Bltp2 Ribosomal protein S6 kinase related in Rattus norvegicus

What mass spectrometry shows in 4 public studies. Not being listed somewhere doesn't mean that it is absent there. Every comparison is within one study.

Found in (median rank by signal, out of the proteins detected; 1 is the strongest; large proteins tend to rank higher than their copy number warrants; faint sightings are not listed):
spinal cord; #2900 of 6700 (2 studies, 2200 to 3700)
frontal cortex; #3000 of 6700 (1 study)
INS-1E cells; #5300 of 10000 (1 study)

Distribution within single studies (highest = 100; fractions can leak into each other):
fractions of INS-1E cells: membranes 100, whole 39, nucleus 26, cytoplasm 25

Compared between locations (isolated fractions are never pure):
cytoplasm vs total lysate — Rattus norvegicus INS-1E cells — 2× lower (n=3)
membrane fraction vs total lysate — Rattus norvegicus INS-1E cells — 2.1× higher (n=3)
nucleus vs total lysate — Rattus norvegicus INS-1E cells — 1.6× lower (n=3)